# Lys-Ala

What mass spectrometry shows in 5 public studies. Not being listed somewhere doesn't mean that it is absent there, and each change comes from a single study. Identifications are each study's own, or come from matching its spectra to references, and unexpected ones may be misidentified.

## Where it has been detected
  liver (Homo sapiens)  1 study
  jejunum lumen (Homo sapiens)  1 study
  intestinal lumen (Homo sapiens)  1 study
  stool (Homo sapiens)  1 study
  urine (Homo sapiens)  1 study

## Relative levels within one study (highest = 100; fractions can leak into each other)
  Mus musculus: medulla 100, pons 77, thalamus 75, midbrain 63, down to cerebellum 41